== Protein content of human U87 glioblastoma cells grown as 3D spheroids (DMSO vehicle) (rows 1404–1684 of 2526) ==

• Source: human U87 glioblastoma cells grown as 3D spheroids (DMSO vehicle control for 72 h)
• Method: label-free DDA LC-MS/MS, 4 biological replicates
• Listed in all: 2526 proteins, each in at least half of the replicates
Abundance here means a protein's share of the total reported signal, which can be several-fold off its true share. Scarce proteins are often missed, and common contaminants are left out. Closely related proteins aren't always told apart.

1404. UMPS, Uridine 5'-monophosphate synthase; 34 ppm
1405. TAGLN2, Transgelin-2; 34 ppm
1406. ATP5IF1, ATPase inhibitor, mitochondrial; 34 ppm
1407. RPL38, Large ribosomal subunit protein eL38; 34 ppm
1408. ATP6AP1, V-type proton ATPase subunit S1; 34 ppm
1409. UBLCP1, Ubiquitin-like domain-containing CTD phosphatase 1; 33 ppm
1410. PTGES3, Prostaglandin E synthase 3; 33 ppm
1411. MANF, Mesencephalic astrocyte-derived neurotrophic factor; 33 ppm
1412. HSPA2, Heat shock-related 70 kDa protein 2; 33 ppm
1413. PLIN3, Perilipin-3; 33 ppm
1414. MICAL2, [F-actin]-monooxygenase MICAL2; 33 ppm
1415. IARS2, Isoleucine--tRNA ligase, mitochondrial; 33 ppm
1416. SLC1A5, Neutral amino acid transporter B(0); 33 ppm
1417. PFKFB4, 6-phosphofructo-2-kinase/fructose-2,6-bisphosphatase 4; 33 ppm
1418. ERAP1, Endoplasmic reticulum aminopeptidase 1; 33 ppm
1419. DDX23, Probable ATP-dependent RNA helicase DDX23; 33 ppm
1420. CORO2B, Coronin-2B; 33 ppm
1421. RABGGTB, Geranylgeranyl transferase type-2 subunit beta; 33 ppm
1422. GPS1, COP9 signalosome complex subunit 1; 33 ppm
1423. UQCRC1, Cytochrome b-c1 complex subunit 1, mitochondrial; 33 ppm
1424. NAPA, Alpha-soluble NSF attachment protein; 33 ppm
1425. RABAC1, Prenylated Rab acceptor protein 1; 33 ppm
1426. UBTF, Nucleolar transcription factor 1; 32 ppm
1427. DTYMK, Thymidylate kinase; 32 ppm
1428. SLC43A3, Equilibrative nucleobase transporter 1; 32 ppm
1429. SEC61G, Protein transport protein Sec61 subunit gamma; 32 ppm
1430. PARK7, Parkinson disease protein 7; 32 ppm
1431. LNPK, Endoplasmic reticulum junction formation protein lunapark; 32 ppm
1432. MFN2, Mitofusin-2; 32 ppm
1433. THG1L, Probable tRNA(His) guanylyltransferase; 32 ppm
1434. CHMP4A, Charged multivesicular body protein 4a; 32 ppm
1435. ANKZF1, tRNA endonuclease ANKZF1; 32 ppm
1436. DGUOK, Deoxyguanosine kinase, mitochondrial; 32 ppm
1437. SV2A, Synaptic vesicle glycoprotein 2A; 32 ppm
1438. FOXRED1, FAD-dependent oxidoreductase domain-containing protein 1; 32 ppm
1439. QPCTL, Glutaminyl-peptide cyclotransferase-like protein; 32 ppm
1440. SNX2, Sorting nexin-2; 32 ppm
1441. UQCRFS1, Cytochrome b-c1 complex subunit Rieske, mitochondrial; 32 ppm
1442. PDPR, Pyruvate dehydrogenase phosphatase regulatory subunit, mitochondrial; 32 ppm
1443. UTP18, U3 small nucleolar RNA-associated protein 18 homolog; 32 ppm
1444. CUL5, Cullin-5; 32 ppm
1445. PSMB5, Proteasome subunit beta type-5; 31 ppm
1446. HNRNPC, Heterogeneous nuclear ribonucleoproteins C1/C2; 31 ppm
1447. CASP3, Caspase-3; 31 ppm
1448. HMGA1, High mobility group protein HMG-I/HMG-Y; 31 ppm
1449. MRPL47, Large ribosomal subunit protein uL29m; 31 ppm
1450. RPS21, Small ribosomal subunit protein eS21; 31 ppm
1451. VTI1A, Vesicle transport through interaction with t-SNAREs homolog 1A; 31 ppm
1452. RAB27B, Ras-related protein Rab-27B; 31 ppm
1453. RALA, Ras-related protein Ral-A; 31 ppm
1454. SPG7, Mitochondrial inner membrane m-AAA protease component paraplegin; 31 ppm
1455. CKAP5, Cytoskeleton-associated protein 5; 31 ppm
1456. YES1, Tyrosine-protein kinase Yes; 31 ppm
1457. EIF2AK4, eIF-2-alpha kinase GCN2; 31 ppm
1458. SLC25A20, Mitochondrial carnitine/acylcarnitine carrier protein; 31 ppm
1459. SERBP1, SERPINE1 mRNA-binding protein 1; 31 ppm
1460. DNAJC11, DnaJ homolog subfamily C member 11; 30 ppm
1461. TBC1D15, TBC1 domain family member 15; 30 ppm
1462. HNMT, Histamine N-methyltransferase; 30 ppm
1463. PSMG2, Proteasome assembly chaperone 2; 30 ppm
1464. PYM1, Partner of Y14 and mago; 30 ppm
1465. MTPAP, Poly(A) RNA polymerase, mitochondrial; 30 ppm
1466. KIFAP3, Kinesin-associated protein 3; 30 ppm, found in 2 of 4
1467. ACP1, Low molecular weight phosphotyrosine protein phosphatase; 30 ppm
1468. GMDS, GDP-mannose 4,6 dehydratase; 30 ppm
1469. AIMP1, Aminoacyl tRNA synthase complex-interacting multifunctional protein 1; 30 ppm
1470. ERLIN2, Erlin-2; 30 ppm
1471. KIFBP, KIF-binding protein; 30 ppm
1472. SLK, STE20-like serine/threonine-protein kinase; 30 ppm
1473. PICALM, Phosphatidylinositol-binding clathrin assembly protein; 30 ppm
1474. PAPSS1, Bifunctional 3'-phosphoadenosine 5'-phosphosulfate synthase 1; 30 ppm
1475. TUBB6, Tubulin beta-6 chain; 30 ppm
1476. HEXA, Beta-hexosaminidase subunit alpha; 29 ppm
1477. GNL3, Guanine nucleotide-binding protein-like 3; 29 ppm
1478. MRTO4, mRNA turnover protein 4 homolog; 29 ppm
1479. CNOT3, CCR4-NOT transcription complex subunit 3; 29 ppm
1480. RAB3B, Ras-related protein Rab-3B; 29 ppm
1481. SIGMAR1, Sigma non-opioid intracellular receptor 1; 29 ppm
1482. RBM4, RNA-binding protein 4; 29 ppm
1483. IRF3, Interferon regulatory factor 3; 29 ppm
1484. GSTK1, Glutathione S-transferase kappa 1; 29 ppm
1485. SRGAP2, SLIT-ROBO Rho GTPase-activating protein 2; 29 ppm
1486. PSMA3, Proteasome subunit alpha type-3; 29 ppm
1487. RFT1, Man(5)GlcNAc(2)-PP-dolichol translocation protein RFT1; 29 ppm
1488. ME2, NAD-dependent malic enzyme, mitochondrial; 29 ppm
1489. PPIP5K1, Inositol hexakisphosphate and diphosphoinositol-pentakisphosphate kinase 1; 29 ppm
1490. SYVN1, E3 ubiquitin-protein ligase synoviolin; 29 ppm
1491. SNRPE, Small nuclear ribonucleoprotein E; 29 ppm
1492. REXO2, Oligoribonuclease, mitochondrial; 29 ppm
1493. POFUT2, GDP-fucose protein O-fucosyltransferase 2; 29 ppm
1494. FNTB, Protein farnesyltransferase subunit beta; 29 ppm
1495. GNAI3, Guanine nucleotide-binding protein G(i) subunit alpha-3; 29 ppm, found in 3 of 4
1496. SLC30A5, Proton-coupled zinc antiporter SLC30A5; 29 ppm
1497. COL1A1, Collagen alpha-1(I) chain; 29 ppm
1498. CDK8, Cyclin-dependent kinase 8; 29 ppm, found in 3 of 4
1499. RFC2, Replication factor C subunit 2; 28 ppm
1500. TMEM160, Transmembrane protein 160; 28 ppm
1501. ATP6V1E1, V-type proton ATPase subunit E 1; 28 ppm, found in 2 of 4
1502. SLC5A3, Sodium/myo-inositol cotransporter; 28 ppm
1503. ZFP91, E3 ubiquitin-protein ligase ZFP91; 28 ppm
1504. TPR, Nucleoprotein TPR; 28 ppm
1505. TCEA1, Transcription elongation factor A protein 1; 28 ppm
1506. SRSF7, Serine/arginine-rich splicing factor 7; 28 ppm
1507. CSNK1D, Casein kinase I isoform delta; 28 ppm
1508. MMUT, Methylmalonyl-CoA mutase, mitochondrial; 28 ppm
1509. CKAP4, Cytoskeleton-associated protein 4; 27 ppm
1510. UCHL3, Ubiquitin carboxyl-terminal hydrolase isozyme L3; 27 ppm
1511. TNFRSF14, Tumor necrosis factor receptor superfamily member 14; 27 ppm
1512. TMPO, Lamina-associated polypeptide 2, isoforms beta/gamma; 27 ppm
1513. MT-ATP6, ATP synthase F(0) complex subunit a; 27 ppm
1514. ARPC1A, Actin-related protein 2/3 complex subunit 1A; 27 ppm
1515. SENP3, Sentrin-specific protease 3; 27 ppm
1516. ARF5, ADP-ribosylation factor 5; 27 ppm
1517. CAST, Calpastatin; 27 ppm
1518. CSK, Tyrosine-protein kinase CSK; 27 ppm
1519. FLOT2, Flotillin-2; 27 ppm
1520. UBE4A, Ubiquitin conjugation factor E4 A; 27 ppm
1521. WDR75, WD repeat-containing protein 75; 27 ppm
1522. ELMO2, Engulfment and cell motility protein 2; 27 ppm
1523. CLTA, Clathrin light chain A; 27 ppm
1524. CLIC1, Chloride intracellular channel protein 1; 27 ppm
1525. RPA1, Replication protein A 70 kDa DNA-binding subunit; 27 ppm
1526. UAP1L1, UDP-N-acetylhexosamine pyrophosphorylase-like protein 1; 27 ppm
1527. MOB3A, MOB kinase activator 3A; 27 ppm
1528. ABRAXAS2, BRISC complex subunit Abraxas 2; 27 ppm, found in 2 of 4
1529. SCYL1, N-terminal kinase-like protein; 26 ppm
1530. PDCD4, Programmed cell death protein 4; 26 ppm
1531. ECPAS, Proteasome adapter and scaffold protein ECM29; 26 ppm
1532. GMPS, GMP synthase [glutamine-hydrolyzing]; 26 ppm
1533. KRT8, Keratin, type II cytoskeletal 8; 26 ppm
1534. PDHB, Pyruvate dehydrogenase E1 component subunit beta, mitochondrial; 26 ppm
1535. CPSF1, Cleavage and polyadenylation specificity factor subunit 1; 26 ppm
1536. APMAP, Adipocyte plasma membrane-associated protein; 26 ppm
1537. ACACA, Acetyl-CoA carboxylase 1; 26 ppm
1538. ANO10, Anoctamin-10; 26 ppm
1539. TMEM97, Sigma intracellular receptor 2; 26 ppm
1540. WFS1, Wolframin; 26 ppm
1541. GSTM4, Glutathione S-transferase Mu 4; 26 ppm
1542. API5, Apoptosis inhibitor 5; 26 ppm
1543. SRP72, Signal recognition particle subunit SRP72; 26 ppm
1544. VRK1, Serine/threonine-protein kinase VRK1; 26 ppm
1545. HYOU1, Hypoxia up-regulated protein 1; 26 ppm
1546. SAMD9, Sterile alpha motif domain-containing protein 9; 26 ppm
1547. ICAM1, Intercellular adhesion molecule 1; 26 ppm
1548. GPD1L, Glycerol-3-phosphate dehydrogenase 1-like protein; 26 ppm
1549. TMSB10, Thymosin beta-10; 26 ppm
1550. HSD17B4, Peroxisomal multifunctional enzyme type 2; 26 ppm
1551. ROCK2, Rho-associated protein kinase 2; 25 ppm
1552. TOMM70, Mitochondrial import receptor subunit TOM70; 25 ppm
1553. GDA, Guanine deaminase; 25 ppm
1554. COX6C, Cytochrome c oxidase subunit 6C; 25 ppm
1555. FTL, Ferritin light chain; 25 ppm
1556. TRA2A, Transformer-2 protein homolog alpha; 25 ppm
1557. CYRIB, CYFIP-related Rac1 interactor B; 25 ppm
1558. UBE2I, SUMO-conjugating enzyme UBC9; 25 ppm
1559. PPME1, Protein phosphatase methylesterase 1; 25 ppm
1560. CSTF3, Cleavage stimulation factor subunit 3; 25 ppm
1561. RPL23, Large ribosomal subunit protein uL14; 25 ppm
1562. FAM91A1, Protein FAM91A1; 25 ppm
1563. RTN1, Reticulon-1; 25 ppm
1564. DOCK6, Dedicator of cytokinesis protein 6; 25 ppm
1565. ARL8B, ADP-ribosylation factor-like protein 8B; 25 ppm
1566. NDUFB4, NADH dehydrogenase [ubiquinone] 1 beta subcomplex subunit 4; 25 ppm
1567. CDK9, Cyclin-dependent kinase 9; 25 ppm
1568. ATP5ME, ATP synthase F(0) complex subunit e, mitochondrial; 25 ppm
1569. PGAM5, Serine/threonine-protein phosphatase PGAM5, mitochondrial; 25 ppm
1570. MCMBP, Mini-chromosome maintenance complex-binding protein; 25 ppm
1571. GLS, Glutaminase kidney isoform, mitochondrial; 25 ppm
1572. IPO13, Importin-13; 25 ppm
1573. DPY19L1, Protein C-mannosyl-transferase DPY19L1; 25 ppm
1574. LANCL1, Glutathione S-transferase LANCL1; 25 ppm
1575. UBE2V1, Ubiquitin-conjugating enzyme E2 variant 1; 25 ppm
1576. PTPN12, Tyrosine-protein phosphatase non-receptor type 12; 24 ppm
1577. ADCY8, Adenylate cyclase type 8; 24 ppm
1578. HCFC1, Host cell factor 1; 24 ppm
1579. CDC42, Cell division control protein 42 homolog; 24 ppm
1580. EIF2B1, Translation initiation factor eIF2B subunit alpha; 24 ppm
1581. NMT2, Glycylpeptide N-tetradecanoyltransferase 2; 24 ppm
1582. MFSD10, Major facilitator superfamily domain-containing protein 10; 24 ppm
1583. ESD, S-formylglutathione hydrolase; 24 ppm
1584. SLC35E1, Solute carrier family 35 member E1; 24 ppm
1585. RHOG, Rho-related GTP-binding protein RhoG; 24 ppm
1586. EXOC3, Exocyst complex component 3; 24 ppm
1587. THOC5, THO complex subunit 5; 24 ppm
1588. PPM1B, Protein phosphatase 1B; 24 ppm
1589. SPCS1, Signal peptidase complex subunit 1; 24 ppm
1590. NOC4L, Nucleolar complex protein 4 homolog; 24 ppm
1591. ARMC9, LisH domain-containing protein ARMC9; 24 ppm
1592. ABCB6, ATP-binding cassette sub-family B member 6; 24 ppm
1593. SEC62, Translocation protein SEC62; 24 ppm
1594. SAT2, Thialysine N-epsilon-acetyltransferase; 24 ppm
1595. CRELD1, Protein disulfide isomerase CRELD1; 24 ppm
1596. MAGED2, Melanoma-associated antigen D2; 24 ppm
1597. AGPAT3, 1-acyl-sn-glycerol-3-phosphate acyltransferase gamma; 24 ppm
1598. SAMHD1, Deoxynucleoside triphosphate triphosphohydrolase SAMHD1; 24 ppm
1599. PPL, Periplakin; 24 ppm
1600. XPNPEP1, Xaa-Pro aminopeptidase 1; 24 ppm
1601. MTX1, Metaxin-1; 24 ppm
1602. AAR2, Protein AAR2 homolog; 24 ppm
1603. TRIM22, E3 ubiquitin-protein ligase TRIM22; 24 ppm
1604. PPP2R5D, Serine/threonine-protein phosphatase 2A 56 kDa regulatory subunit delta isoform; 23 ppm
1605. DPM3, Dolichol-phosphate mannosyltransferase subunit 3; 23 ppm
1606. RBM14, RNA-binding protein 14; 23 ppm
1607. RBM12B, RNA-binding protein 12B; 23 ppm
1608. ALDH2, Aldehyde dehydrogenase, mitochondrial; 23 ppm
1609. DDX46, Probable ATP-dependent RNA helicase DDX46; 23 ppm
1610. LACTB, Serine beta-lactamase-like protein LACTB, mitochondrial; 23 ppm
1611. ACSF3, Malonate--CoA ligase ACSF3, mitochondrial; 23 ppm
1612. TNPO2, Transportin-2; 23 ppm
1613. PTPRA, Receptor-type tyrosine-protein phosphatase alpha; 23 ppm
1614. RBM27, RNA-binding protein 27; 23 ppm
1615. ERGIC3, Endoplasmic reticulum-Golgi intermediate compartment protein 3; 23 ppm
1616. DDX24, ATP-dependent RNA helicase DDX24; 23 ppm
1617. PEF1, Peflin; 23 ppm
1618. PPP6R3, Serine/threonine-protein phosphatase 6 regulatory subunit 3; 23 ppm
1619. HTT, Huntingtin; 23 ppm
1620. AHR, Aryl hydrocarbon receptor; 23 ppm
1621. TMED1, Transmembrane emp24 domain-containing protein 1; 23 ppm
1622. SNX9, Sorting nexin-9; 23 ppm
1623. SSH1, Protein phosphatase Slingshot homolog 1; 23 ppm
1624. RAD50, DNA repair protein RAD50; 23 ppm
1625. TMEM126A, Transmembrane protein 126A; 23 ppm
1626. PROCR, Endothelial protein C receptor; 23 ppm
1627. PEX11B, Peroxisomal membrane protein 11B; 22 ppm
1628. CYBC1, Cytochrome b-245 chaperone 1; 22 ppm
1629. CPT2, Carnitine O-palmitoyltransferase 2, mitochondrial; 22 ppm
1630. PI4KA, Phosphatidylinositol 4-kinase alpha; 22 ppm
1631. STOM, Stomatin; 22 ppm
1632. ADSL, Adenylosuccinate lyase; 22 ppm
1633. ENOPH1, Enolase-phosphatase E1; 22 ppm
1634. EXOC2, Exocyst complex component 2; 22 ppm, found in 3 of 4
1635. MICAL1, [F-actin]-monooxygenase MICAL1; 22 ppm
1636. STK24, Serine/threonine-protein kinase 24; 22 ppm
1637. MON2, Protein MON2 homolog; 22 ppm
1638. NUP85, Nuclear pore complex protein Nup85; 22 ppm
1639. PHPT1, 14 kDa phosphohistidine phosphatase; 22 ppm
1640. COL5A1, Collagen alpha-1(V) chain; 22 ppm
1641. FUT8, Alpha-(1,6)-fucosyltransferase; 22 ppm
1642. PIK3C2A, Phosphatidylinositol 4-phosphate 3-kinase C2 domain-containing subunit alpha; 22 ppm
1643. UCHL1, Ubiquitin carboxyl-terminal hydrolase isozyme L1; 22 ppm
1644. NDUFB3, NADH dehydrogenase [ubiquinone] 1 beta subcomplex subunit 3; 22 ppm
1645. COPZ2, Coatomer subunit zeta-2; 22 ppm
1646. LARP7, La-related protein 7; 21 ppm
1647. EIF2S2, Eukaryotic translation initiation factor 2 subunit 2; 21 ppm
1648. SEC23B, Protein transport protein Sec23B; 21 ppm
1649. PPP1CC, Serine/threonine-protein phosphatase PP1-gamma catalytic subunit; 21 ppm
1650. CASK, Peripheral plasma membrane protein CASK; 21 ppm
1651. ZC3HAV1, Zinc finger CCCH-type antiviral protein 1; 21 ppm
1652. PRMT5, Protein arginine N-methyltransferase 5; 21 ppm, found in 3 of 4
1653. PIGS, GPI-anchor transamidase component PIGS; 21 ppm
1654. PTBP1, Polypyrimidine tract-binding protein 1; 21 ppm
1655. RAP1A, Ras-related protein Rap-1A; 21 ppm
1656. HSPH1, Heat shock protein 105 kDa; 21 ppm
1657. FKBP4, Peptidyl-prolyl cis-trans isomerase FKBP4; 21 ppm
1658. NDRG1, Protein NDRG1; 21 ppm
1659. H2AZ2, Histone H2A.V; 21 ppm
1660. MARK2, Serine/threonine-protein kinase MARK2; 21 ppm
1661. MID1, E3 ubiquitin-protein ligase Midline-1; 21 ppm
1662. MFF, Mitochondrial fission factor; 21 ppm
1663. PAIP1, Polyadenylate-binding protein-interacting protein 1; 21 ppm
1664. VPS29, Vacuolar protein sorting-associated protein 29; 21 ppm
1665. GBP1, Guanylate-binding protein 1; 21 ppm
1666. FAU, Ubiquitin-like FUBI-ribosomal protein eS30 fusion protein; 21 ppm
1667. MTOR, Serine/threonine-protein kinase mTOR; 21 ppm
1668. SLC25A22, Mitochondrial glutamate carrier 1; 21 ppm
1669. ATP6AP2, Renin receptor; 20 ppm
1670. LMAN2L, VIP36-like protein; 20 ppm
1671. PIP4K2B, Phosphatidylinositol 5-phosphate 4-kinase type-2 beta; 20 ppm
1672. MRPL38, Large ribosomal subunit protein mL38; 20 ppm
1673. NDUFS2, NADH dehydrogenase [ubiquinone] iron-sulfur protein 2, mitochondrial; 20 ppm
1674. DERL1, Derlin-1; 20 ppm
1675. LXN, Latexin; 20 ppm
1676. VBP1, Prefoldin subunit 3; 20 ppm
1677. TPMT, Thiopurine S-methyltransferase; 20 ppm
1678. BCAP29, B-cell receptor-associated protein 29; 20 ppm
1679. KYAT3, Kynurenine--oxoglutarate transaminase 3; 20 ppm
1680. PEA15, Astrocytic phosphoprotein PEA-15; 20 ppm
1681. PRPSAP2, Phosphoribosyl pyrophosphate synthase-associated protein 2; 20 ppm
1682. PTTG1IP, Pituitary tumor-transforming gene 1 protein-interacting protein; 20 ppm
1683. DPYSL3, Dihydropyrimidinase-related protein 3; 20 ppm
1684. CAPZA2, F-actin-capping protein subunit alpha-2; 20 ppm